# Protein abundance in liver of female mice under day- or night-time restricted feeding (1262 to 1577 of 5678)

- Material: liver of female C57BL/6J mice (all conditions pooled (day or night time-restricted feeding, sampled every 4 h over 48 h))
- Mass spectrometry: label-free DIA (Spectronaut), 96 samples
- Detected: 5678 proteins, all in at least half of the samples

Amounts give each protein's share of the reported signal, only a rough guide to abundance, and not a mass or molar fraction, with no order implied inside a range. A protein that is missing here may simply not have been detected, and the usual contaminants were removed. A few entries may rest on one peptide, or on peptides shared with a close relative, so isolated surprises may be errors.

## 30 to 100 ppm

| gene | protein |
| --- | --- |
| Abcb4 | Phosphatidylcholine translocator ABCB4 |
| Abce1 | ATP-binding cassette sub-family E member 1 |
| Acot4 | Peroxisomal succinyl-coenzyme A thioesterase |
| Adi1 | Acireductone dioxygenase |
| Anp32b | Acidic leucine-rich nuclear phosphoprotein 32 family member B |
| Aox1 | aldehyde oxidase |
| Ap1m1 | AP-1 complex subunit mu-1 |
| Aprt | Adenine phosphoribosyltransferase |
| Arfgap2 | ADP-ribosylation factor GTPase-activating protein 2 |
| Arhgef19 | Rho guanine nucleotide exchange factor 19 |
| Arpc5 | Actin-related protein 2/3 complex subunit 5 |
| Asgr2 | Asialoglycoprotein receptor 2 |
| Asph | Aspartyl/asparaginyl beta-hydroxylase |
| Atp1b3 | Sodium/potassium-transporting ATPase subunit beta-3 |
| Atp6v1e1 | V-type proton ATPase subunit E 1 |
| Bag3 | BAG family molecular chaperone regulator 3 |
| Bche | Cholinesterase |
| Bgn | Biglycan |
| Bicd2 | Protein bicaudal D homolog 2 |
| Blvra | Biliverdin reductase A |
| Bzw1 | eIF5-mimic protein 2 |
| Ca1 | Carbonic anhydrase 1 |
| Ccz1 | Vacuolar fusion protein CCZ1 homolog |
| Cdh2 | Cadherin-2 |
| Cers2 | Ceramide synthase 2 |
| Ces1e | Carboxylesterase 1E |
| Cgn | Cingulin |
| Chchd3 | MICOS complex subunit Mic19 |
| Cobll1 | Cordon-bleu protein-like 1 |
| Col14a1 | Collagen alpha-1(XIV) chain |
| Cops2 | COP9 signalosome complex subunit 2 |
| Coq3 | Ubiquinone biosynthesis O-methyltransferase, mitochondrial |
| Cotl1 | Coactosin-like protein |
| Cp | Ceruloplasmin |
| Cstb | Cystatin-B |
| Ctsa | Lysosomal protective protein |
| Ctsc | Dipeptidyl peptidase 1 |
| Cyb5b | Cytochrome b5 type B |
| Cyfip1 | Cytoplasmic FMR1-interacting protein 1 |
| Cyp17a1 | Steroid 17-alpha-hydroxylase/17,20 lyase |
| Cyp2d9 | Cytochrome P450 2D9 |
| Cyp2t4 | Cytochrome P450, family 2, subfamily t, polypeptide 4 |
| Czib | CXXC motif containing zinc binding protein |
| Ddah2 | Putative hydrolase DDAH2 |
| Ddx17 | Probable ATP-dependent RNA helicase DDX17 |
| Dera | Deoxyribose-phosphate aldolase |
| Derl1 | Derlin-1 |
| Dhx15 | ATP-dependent RNA helicase DHX15 |
| Dnaja3 | DnaJ homolog subfamily A member 3, mitochondrial |
| Dnajc11 | DnaJ homolog subfamily C member 11 |
| Dnajc3 | DnaJ homolog subfamily C member 3 |
| Dsg2 | Desmoglein-2 |
| Dym | Dymeclin |
| E9PVY8 |  |
| Ecpas | Proteasome adapter and scaffold protein ECM29 |
| Eefsec | Selenocysteine-specific elongation factor |
| Efhd2 | EF hand domain containing 2 |
| Eftud2 | 116 kDa U5 small nuclear ribonucleoprotein component |
| Eif2a | Eukaryotic translation initiation factor 2A |
| Eif3d | Eukaryotic translation initiation factor 3 subunit D |
| Eif3f | Eukaryotic translation initiation factor 3 subunit F |
| Eif3i | Eukaryotic translation initiation factor 3 subunit I |
| Eif4a2 | Eukaryotic initiation factor 4A-II |
| Eif5 | Eukaryotic translation initiation factor 5 |
| Emc9 | ER membrane protein complex subunit 9 |
| Enpep | Glutamyl aminopeptidase |
| Epb41 | Protein 4.1 |
| Etf1 | Eukaryotic peptide chain release factor subunit 1 |
| Etnppl | Ethanolamine-phosphate phospho-lyase |
| Fabp4 | Fatty acid-binding protein, adipocyte |
| Fkbp3 | Peptidyl-prolyl cis-trans isomerase FKBP3 |
| Flad1 | FAD synthase |
| Fth1 | Ferritin heavy chain |
| Fubp1 | Far upstream element-binding protein 1 |
| Gch1 | GTP cyclohydrolase 1 |
| Gcsh | Glycine cleavage system H protein, mitochondrial |
| Gda | Guanine deaminase |
| Gfer | FAD-linked sulfhydryl oxidase ALR |
| Ggcx | Vitamin K-dependent gamma-carboxylase |
| Gm2a | Ganglioside GM2 activator |
| Gmps | GMP synthase [glutamine-hydrolyzing] |
| Gnpnat1 | Glucosamine 6-phosphate N-acetyltransferase |
| Golga1 | Golgin subfamily A member 1 |
| Gpam | Glycerol-3-phosphate acyltransferase 1, mitochondrial |
| Gpx4 | Phospholipid hydroperoxide glutathione peroxidase GPX4 |
| Gstm7 | Glutathione S-transferase Mu 7 |
| Gtf2h3 | General transcription factor IIH subunit 3 |
| H2-K1 | H-2 class I histocompatibility antigen, K-B alpha chain |
| Hars1 | Histidine--tRNA ligase, cytoplasmic |
| HC | MAb 110 heavy chain |
| Helz2 | 3'-5' exoribonuclease HELZ2 |
| Herc4 | Probable E3 ubiquitin-protein ligase HERC4 |
| Herc6 | E3 ISG15--protein ligase Herc6 |
| Idh3b | Isocitrate dehydrogenase [NAD] subunit, mitochondrial |
| Idh3g | Isocitrate dehydrogenase [NAD] subunit gamma 1, mitochondrial |
| Ighm | Immunoglobulin heavy constant mu |
| Impa1 | Inositol-1-monophosphatase |
| Inhca | Inhibitor of carbonic anhydrase |
| Iqcb1 | IQ calmodulin-binding motif-containing protein 1 |
| Isg15 | Ubiquitin-like protein ISG15 |
| Itih2 | Inter-alpha-trypsin inhibitor heavy chain H2 |
| L2hgdh | L-2-hydroxyglutarate dehydrogenase, mitochondrial |
| Lpcat3 | Lysophospholipid acyltransferase 5 |
| Lrpap1 | Alpha-2-macroglobulin receptor-associated protein |
| Lypla2 | Acyl-protein thioesterase 2 |
| Map4 | Microtubule-associated protein 4 |
| Mapk3 | Mitogen-activated protein kinase 3 |
| Mbl2 | Mannose-binding protein C |
| Mia3 | Transport and Golgi organization protein 1 homolog |
| Mmab | Corrinoid adenosyltransferase MMAB |
| Mtx1 | Metaxin-1 |
| Myef2 | Myelin expression factor 2 |
| Myg1 | MYG1 exonuclease |
| Nadsyn1 | Glutamine-dependent NAD(+) synthetase |
| Naga | Alpha-N-acetylgalactosaminidase |
| Ncln | BOS complex subunit NCLN |
| Ndufa11 | NADH dehydrogenase [ubiquinone] 1 alpha subcomplex subunit 11 |
| Ndufa5 | NADH dehydrogenase [ubiquinone] 1 alpha subcomplex subunit 5 |
| Npepl1 | Probable aminopeptidase NPEPL1 |
| Nsdhl | Sterol-4-alpha-carboxylate 3-dehydrogenase, decarboxylating |
| Nsf | Vesicle-fusing ATPase |
| Nucb1 | Nucleobindin-1 |
| Nudt12 | NAD-capped RNA hydrolase NUDT12 |
| Nudt19 | Acyl-coenzyme A diphosphatase NUDT19 |
| Ola1 | Obg-like ATPase 1 |
| P3h2 | Prolyl 3-hydroxylase 2 |
| Pabpc4 | Polyadenylate-binding protein |
| Pafah2 | Platelet-activating factor acetylhydrolase 2, cytoplasmic |
| Parp9 | Protein mono-ADP-ribosyltransferase PARP9 |
| Pck2 | Phosphoenolpyruvate carboxykinase [GTP], mitochondrial |
| Pcyox1 | Prenylcysteine oxidase 1 |
| Pdcd6 | Programmed cell death protein 6 |
| Pdxdc1 | Pyridoxal-dependent decarboxylase domain-containing protein 1 |
| Phyhd1 | Phytanoyl-CoA dioxygenase domain-containing protein 1 |
| Picalm | Phosphatidylinositol-binding clathrin assembly protein |
| Plaa | Phospholipase A-2-activating protein |
| Pmpca | Mitochondrial-processing peptidase subunit alpha |
| Pmpcb | Mitochondrial-processing peptidase subunit beta |
| Pnpt1 | Polyribonucleotide nucleotidyltransferase 1, mitochondrial |
| Poldip2 | Polymerase delta-interacting protein 2 |
| Ppp1r7 | Protein phosphatase 1 regulatory subunit 7 |
| Prkar2a | cAMP-dependent protein kinase type II-alpha regulatory subunit |
| Prpf19 | Pre-mRNA-processing factor 19 |
| Psmb5 | Proteasome subunit beta type-5 |
| Psmd12 | 26S proteasome non-ATPase regulatory subunit 12 |
| Psmd7 | 26S proteasome non-ATPase regulatory subunit 7 |
| Ptcd3 | Small ribosomal subunit protein mS39 |
| Rab14 | Ras-related protein Rab-14 |
| Rab1b | Ras-related protein Rab-1B |
| Rabggta | Geranylgeranyl transferase type-2 subunit alpha |
| Ranbp2 | E3 SUMO-protein ligase RanBP2 |
| Rbp1 | Retinol-binding protein 1 |
| Rhoa | Transforming protein RhoA |
| Rigi | Antiviral innate immune response receptor RIG-I |
| Rmdn2 | Regulator of microtubule dynamics protein 2 |
| Rmdn3 | Regulator of microtubule dynamics protein 3 |
| Rnf213 | E3 ubiquitin-protein ligase RNF213 |
| Rpl37a | Large ribosomal subunit protein eL43 |
| Rpl39 | Large ribosomal subunit protein eL39 |
| Scd1 | Acyl-CoA desaturase 1 |
| Scfd1 | Sec1 family domain-containing protein 1 |
| Scly | Selenocysteine lyase |
| Scrn2 | Secernin-2 |
| Septin11 | Septin-11 |
| Septin2 | Septin-2 |
| Sf3b3 | Splicing factor 3B subunit 3 |
| Slc22a26 | Solute carrier family 22 (organic cation transporter), member 26 |
| Slc25a21 | Mitochondrial 2-oxodicarboxylate carrier |
| Slc25a42 | Mitochondrial coenzyme A transporter SLC25A42 |
| Slc25a45 | Solute carrier family 25 member 45 |
| Slc26a1 | Sulfate anion transporter 1 |
| Slc35a3 | Solute carrier family 35 (UDP-N-acetylglucosamine (UDP-GlcNAc) transporter), member 3 |
| Slc6a13 | Sodium- and chloride-dependent GABA transporter 2 |
| Slirp | SRA stem-loop-interacting RNA-binding protein, mitochondrial |
| Snrnp200 | U5 small nuclear ribonucleoprotein 200 kDa helicase |
| Sntb1 | Beta-1-syntrophin |
| Snx5 | Sorting nexin-5 |
| Soat2 | Sterol O-acyltransferase 2 |
| Srp68 | Signal recognition particle subunit SRP68 |
| Srp72 | Signal recognition particle subunit SRP72 |
| Srpra | Signal recognition particle receptor subunit alpha |
| Stau1 | Double-stranded RNA-binding protein Staufen homolog 1 |
| Steap4 | Metalloreductase STEAP4 |
| Stt3b | Dolichyl-diphosphooligosaccharide--protein glycosyltransferase subunit STT3B |
| Sult1b1 | Sulfotransferase 1B1 |
| Supt6h | Transcription elongation factor SPT6 |
| Syncrip | Heterogeneous nuclear ribonucleoprotein Q |
| Tapbp | Tapasin |
| Tbcel | Tubulin-specific chaperone cofactor E-like protein |
| Tgfbi | Transforming growth factor-beta-induced protein ig-h3 |
| Thrsp | Thyroid hormone-inducible hepatic protein |
| Timm9 | Mitochondrial import inner membrane translocase subunit Tim9 |
| Tjp1 | Tight junction protein 1 |
| Tjp2 | Tight junction protein 2 |
| Tln2 | Talin 2 |
| Tmed5 | Transmembrane emp24 domain-containing protein 5 |
| Tmed9 | Transmembrane emp24 domain-containing protein 9 |
| Tmem74 | Transmembrane protein 74 |
| Tmpo | Thymopoietin |
| Tnxb | Tenascin X |
| Tomm20 | Mitochondrial import receptor subunit TOM20 homolog |
| Trim28 | Transcription intermediary factor 1-beta |
| Twf1 | Twinfilin-1 |
| Txndc17 | Thioredoxin domain-containing protein 17 |
| U2af2 | Splicing factor U2AF 65 kDa subunit |
| Ufc1 | Ubiquitin-fold modifier-conjugating enzyme 1 |
| Ufd1 | Ubiquitin recognition factor in ER-associated degradation protein 1 |
| Ugt2b35 | UDP-glucuronosyltransferase |
| Umps | Uridine 5'-monophosphate synthase |
| Utrn | Utrophin |
| Vkorc1 | Vitamin K epoxide reductase complex subunit 1 |
| Vps13c | Intermembrane lipid transfer protein VPS13C |
| Xpnpep1 | Xaa-Pro aminopeptidase 1 |
| Xpo1 | Exportin-1 |
| Xxylt1 | Xyloside xylosyltransferase 1 |
| Ywhag | 14-3-3 protein gamma |

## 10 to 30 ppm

| gene name | protein |
| --- | --- |
| Abcb7 | Iron-sulfur clusters transporter ABCB7, mitochondrial |
| Acsf3 | Malonate--CoA ligase ACSF3, mitochondrial |
| Actr1b | Beta-centractin |
| Adh4 | All-trans-retinol dehydrogenase [NAD(+)] ADH4 |
| Adss2 | Adenylosuccinate synthetase isozyme 2 |
| Agpat3 | 1-acyl-sn-glycerol-3-phosphate acyltransferase gamma |
| Akr1c13 | Aldo-keto reductase family 1 member C13 |
| Alcam | CD166 antigen |
| Anxa11 | Annexin A11 |
| Apmap | Adipocyte plasma membrane-associated protein |
| Arf4 | ADP-ribosylation factor 4 |
| Arf6 | ADP-ribosylation factor 6 |
| Armc10 | Armadillo repeat-containing protein 10 |
| Atad1 | Outer mitochondrial transmembrane helix translocase |
| Atg7 | Ubiquitin-like modifier-activating enzyme ATG7 |
| Atl2 | Atlastin-2 |
| Btf3l4 | Transcription factor BTF3 homolog 4 |
| Capn2 | Calpain-2 catalytic subunit |
| Capza1 | F-actin-capping protein subunit alpha-1 |
| Clic1 | Chloride intracellular channel protein 1 |
| Clic4 | Chloride intracellular channel protein 4 |
| Clta | Clathrin light chain A |
| Cmas | N-acylneuraminate cytidylyltransferase |
| Cnn3 | Calponin-3 |
| Cops4 | COP9 signalosome complex subunit 4 |
| Csde1 | Cold shock domain-containing protein E1 |
| Dap3 | Small ribosomal subunit protein mS29 |
| Dazap1 | DAZ-associated protein 1 |
| Ddx6 | Probable ATP-dependent RNA helicase DDX6 |
| Dhcr24 | Delta(24)-sterol reductase |
| Eea1 | Early endosome antigen 1 |
| Ehbp1 | EH domain-binding protein 1 |
| Entpd5 | Ectonucleoside triphosphate diphosphohydrolase 5 |
| Fam162a | Protein FAM162A |
| Gaa | Lysosomal alpha-glucosidase |
| Gjb1 | Gap junction beta-1 protein |
| Glrx5 | Glutaredoxin-related protein 5, mitochondrial |
| Gorasp2 | Golgi reassembly-stacking protein 2 |
| Gstm3 | Glutathione S-transferase Mu 3 |
| Gusb | Beta-glucuronidase |
| Gykl1 | glycerol kinase |
| Hexb | Beta-hexosaminidase subunit beta |
| Hspa4l | Heat shock 70 kDa protein 4L |
| Idi1 | Isopentenyl-diphosphate Delta-isomerase 1 |
| Igtp | Immunity-related GTPase family M protein 3 |
| Ilf3 | Interleukin enhancer-binding factor 3 |
| Itih4 | Inter alpha-trypsin inhibitor, heavy chain 4 |
| Itsn1 | Intersectin-1 |
| Lgals3bp | Galectin-3-binding protein |
| Lmnb2 | Lamin-B2 |
| Lsm4 | U6 snRNA-associated Sm-like protein LSm4 |
| Mtco1 | Cytochrome c oxidase subunit 1 |
| Mtdh | Protein LYRIC |
| Mtnd1 | NADH-ubiquinone oxidoreductase chain 1 |
| Mtx2 | Metaxin-2 |
| Myo6 | Unconventional myosin-VI |
| Naglu | Alpha-N-acetylglucosaminidase |
| Nags | N-acetylglutamate synthase, mitochondrial |
| Ndufs5 | NADH dehydrogenase [ubiquinone] iron-sulfur protein 5 |
| Nfu1 | NFU1 iron-sulfur cluster scaffold homolog, mitochondrial |
| Nhlrc2 | NHL repeat-containing protein 2 |
| Nop58 | Nucleolar protein 58 |
| Oxsm | 3-oxoacyl-[acyl-carrier-protein] synthase, mitochondrial |
| Pcyt1a | Choline-phosphate cytidylyltransferase A |
| Pemt | Phosphatidylethanolamine N-methyltransferase |
| Pepd | Xaa-Pro dipeptidase |
| Plin2 | Perilipin-2 |
| Prdm16 | Histone-lysine N-methyltransferase PRDM16 |
| Psmd4 | 26S proteasome non-ATPase regulatory subunit 4 |
| Pygm | Glycogen phosphorylase, muscle form |
| QNG1 | Queuosine 5'-phosphate N-glycosylase/hydrolase |
| Rer1 | Protein RER1 |
| Rsu1 | Ras suppressor protein 1 |
| RTRAF | RNA transcription, translation and transport factor protein |
| Sec16a | Protein transport protein Sec16A |
| Sec61g | Protein transport protein Sec61 subunit gamma |
| Sephs1 | Selenide, water dikinase 1 |
| Serping1 | Plasma protease C1 inhibitor |
| Sfxn3 | Sideroflexin-3 |
| Sgpl1 | Sphingosine-1-phosphate lyase 1 |
| Snrnp70 | U1 small nuclear ribonucleoprotein 70 kDa |
| Srrt | Serrate RNA effector molecule homolog |
| Stbd1 | Starch-binding domain-containing protein 1 |
| Strap | Serine-threonine kinase receptor-associated protein |
| Tardbp | TAR DNA-binding protein 43 |
| Tat | Tyrosine aminotransferase |
| Timm50 | Mitochondrial import inner membrane translocase subunit TIM50 |
| Tm9sf3 | Transmembrane 9 superfamily member 3 |
| Tmem30a | Cell cycle control protein 50A |
| Tnc | Tenascin |
| Top1 | DNA topoisomerase 1 |
| Txndc12 | Thioredoxin domain-containing protein 12 |
| Ube2d3/Ube2d2 | Ubiquitin-conjugating enzyme E2 D3 |
| Ube2k | Ubiquitin-conjugating enzyme E2 K |
| Ufl1 | E3 UFM1-protein ligase 1 |
| Uqcrh | Cytochrome b-c1 complex subunit 6, mitochondrial |
| Usp14 | Ubiquitin carboxyl-terminal hydrolase 14 |
| Vps4b | Vacuolar protein sorting-associated protein 4B |
| Vtn | Vitronectin |
| Xpo7 | Exportin-7 |